## mfd (Transcription-repair-coupling factor) in Pseudomonas aeruginosa [Q9HZK3]

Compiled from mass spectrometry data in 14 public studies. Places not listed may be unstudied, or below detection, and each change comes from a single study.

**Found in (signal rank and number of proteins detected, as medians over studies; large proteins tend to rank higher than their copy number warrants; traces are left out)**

  cultured cells (Pseudomonas aeruginosa with Pseudomonas phage WCHPA-P1); no. 690 of 3400 (1 study)
  cultured cells (Pseudomonas aeruginosa with Pseudomonas phage phiKZ); no. 800 of 3000 (2 studies, 540 to 1100)
  cultured cells; no. 920 of 2900 (12 studies, middle half 610 to 1200)
  intracellular in epithelial cells (Pseudomonas aeruginosa with Homo sapiens); no. 2500 of 4200 (1 study)